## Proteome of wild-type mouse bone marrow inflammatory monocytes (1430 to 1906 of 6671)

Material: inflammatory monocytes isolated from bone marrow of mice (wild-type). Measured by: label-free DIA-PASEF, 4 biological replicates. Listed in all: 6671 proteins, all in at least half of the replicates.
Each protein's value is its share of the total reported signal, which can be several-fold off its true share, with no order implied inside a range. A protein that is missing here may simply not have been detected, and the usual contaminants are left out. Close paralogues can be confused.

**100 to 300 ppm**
9930111J21Rik1
Aaas
Aacs
Aarsd1
Abcc4
Abce1
Abcf2
Acly
Acsl1
Acta2
Actn1
Adam17
Adar
Add1
Adpgk
Agps
Aimp1
Akap13
Akr1b10
Akr1c13
Alms1
Ankrd13a
Anxa4
Aoah
Ap3d1
Arfip1
Arhgap15
Arhgap4
Arhgef10l
Arhgef6
Arhgef7
Arid3a
Arl6ip6
As3mt
Ascc1
Ash2l
Atad2
Ate1
Atg7
Atl2
Atm
Atp5mf
Atp6v1b2
Atp6v1f
Atrx
Aup1
B4galnt1
Bcap29
Bcas2
Blvra
Blvrb
Btf3l4
Bud31
Bzw1
Camkmt
Card9
Carhsp1
Casp3
Casp6
Cast
Cavin2
Ccar1
Ccdc12
Ccdc124
Ccdc88a
Ccnt1
Cd27
Cd68
Cdc16
Cdc23
Cdk11b
Cdk6
Cdkn2aipnl
Chchd3
Chmp2a
Chordc1
Chst13
Ckap5
Copg2
Cox7a2
Cpsf1
Cpsf7
Cpt1a
Crebbp
Crkl
Csnk1a1
Ctr9
Cul3
Cul4b
Cwc22
D8Ertd738e
Dbr1
Dctn1
Ddi2
Ddt
Ddx42
Def6
Derl1
Dnajc10
Dnm1l
Dnpep
Dpf2
Drg1
Dsn1
Dus3l
Dynlt1
Ear2
Ecpas
Ecsit
Eif2ak2
Eif2b3
Epb41
Eps15
Ermp1
Etfb
Fam98a
Farsb
Fau
Fcgr2
Fes
Fgb
Fkbp2
Flnb
Flot2
Frmd8
Fxr1
Gabarap
Gabarapl1
Galnt2
Gapvd1
Gatad2b
Gbe1
Gbp3
Get3
Gfus
Gga1
Ggh
Glrx
Gm20441
Gmip
Gna13
Gnai3
Gng12
Gng2
Gopc
Gosr2
Gsdmd
Gspt1
Gstp1
Gtpbp1
Gtpbp4
Gvin1
H2-T23
Hccs
Hectd1
Hm13
Hmox1
Hp
Hsd17b10
Hsd17b12
Hsdl1
Htatsf1
Huwe1
Iars1
Iars2
Idh3b
Ifi47
Ilf2
Imp4
Impa1
Incenp
Iqgap3
Irf2bp1
Itga4
Jpt1
Kif13b
Klf13
Lactb
Letm1
Lgals9
Limd1
Lman1
Lrrc47
Lrrc59
Ltf
Lyn
Mad2l1
Map4
Map4k1
Mcmbp
Metap1
Mia2
Mia3
Micos13
Mrpl12
Mrpl22
Mrps14
Mrps6
Mrto4
Mtdh
Mtif2
Mvp
Myh7
Nadk
Naglu
Napsa
Ncbp1
Ncor2
Ndrg1
Ndufa10
Ndufa12
Ndufa2
Ndufa7
Ndufaf1
Ndufs7
Ndufv3
Nedd8
Ngp
Nherf1
Nhlrc2
Niban1
Nme3
Nol7
Nolc1
Nop14
Nop16
Npepps
Nt5c2
Nt5dc2
Nucb2
Nup107
Oas1a
Ogt
Oxsr1
Pafah1b3
Paox
Papss1
Pbrm1
Pcca
Pdcd4
Pdhb
Pgm1
Pgm3
Pgp
Phactr4
Phf5a
Pi4ka
Pitpnb
Pitrm1
Plod3
Plpbp
Plrg1
Pold2
Polr2e
Polr2f
Ppat
Ppil1
Ppp1cb
Ppp1r12c
Ppp1r21
Ppp1r8
Ppp2r5e
Ppp6c
Ppwd1
Prim1
Prmt1
Prpf3
Prpf31
Prpf40a
Psd4
Psma2
Psmd5
Psme3
Ptp4a2
Ptpn18
Pts
Pym1
Q8C5K5 Uncharacterized protein CXorf38 homolog
Qdpr
Rab1b
Rab44
Rab8a
Rad50
Rad51ap1
Ramac
Rangap1
Rassf4
Rbbp4
Rbm15
Rdh11
Rel
Rela
Rfc1
Rfc4
Ripk1
Rnase6
Rnf213
Rpap3
Rpp25l
Rprd1b
Rrm2
Rrp7a
Rsl24d1
S100a13
Samsn1
Sar1a
Scaf4
Scaf8
Scpep1
Sdf2l1
Sdhc
Sec13
Sec16a
Sec23b
Sec61a1
Sec63
Selenbp1
Sfxn3
Sh2b2
Sirt7
Skic8
Skp1
Slc25a4
Slc29a1
Slc39a7
Smap2
Smc6
Smpd4
Smu1
Snap23
Snap29
Snw1
Snx27
Sord
Sp3
Spi1
Sri
Srsf4
Ssr1
Sting1
Stom
Stx3
Sun1
Supt16h
Supt7l
Surf4
Svil
Swap70
Tacc1
Taok3
Tap1
Tbrg1
Terf2
Tfam
Tfeb
Tfip11
Timm50
Tmem160
Tnpo1
Tom1
Tomm40
Tomm70
Tonsl
Tp53rkb
Tpd52
Trex1
Trim30a
Trnt1
Trrap
Uba2
Uba6
Ube2d3
Uhrf1
Utrn
Vdac3
Vps26b
Vps36
Vwf
Washc4
Wbp11
Wdhd1
Wdr46
Wdr48
Xrcc1
Xrn1
Yars1
Yipf5
Ylpm1
Ythdc1
Ythdf1
Zcchc8
Zkscan8
Znf24
Znf622

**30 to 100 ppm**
Aco1
Agk
Anxa7
Ap3s1
Aprt
Arf6
Atp6v1c1
Aurkb
Bms1
Casc3
Cd2ap
Cdv3
Chchd2
Clec7a
Crybg3
Cryl1
Csk
Dna2
Dnajc13
Dnajc7
Ech1
Emc2
Ep300
Exosc10
Far1
Farsa
Flii
Gabpa
Glyr1
Heatr1
Hirip3
Hnrnph2
Iah1
Ik
Itpa
Jak1
Kat5
Lamp2
Lmf1
Lnpep
Ltn1
Macf1
Mcts1
Med15
Mmgt1
Mospd2
Mtco2
Nbn
Opa1
Oxsm
Pfdn1
Pi4k2a
Plcb3
Plk1
Pmm2
Polr2i
Polr2k
Por
Ppp4r1
Psmg2
Rab9a
Rbm34
Riox1
Rpl35a
Sema4a
Sfswap
Sh3bp2
Slbp
Slc25a12
Smg6
Srp68
Stag1
Stx4
Tardbp
Tbcb
Tomm40l
Trmt1l
Trmt61a
Tssc4
Uchl5
Wdfy4
Yme1l1
Zranb2